# Candida albicans NUP60 – FG-nucleoporin

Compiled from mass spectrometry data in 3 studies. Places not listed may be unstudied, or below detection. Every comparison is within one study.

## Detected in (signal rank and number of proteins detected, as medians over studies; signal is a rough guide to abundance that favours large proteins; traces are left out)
- cultured cells [#1500 of 3800 (2 studies, 1400 to 1500)]
- bone marrow-derived macrophages (Mus musculus with Candida albicans) [#4900 of 9300 (1 study)]

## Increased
- Lee medium vs YNB minimal medium — Candida albicans SC5314 cells — 2× (n=4)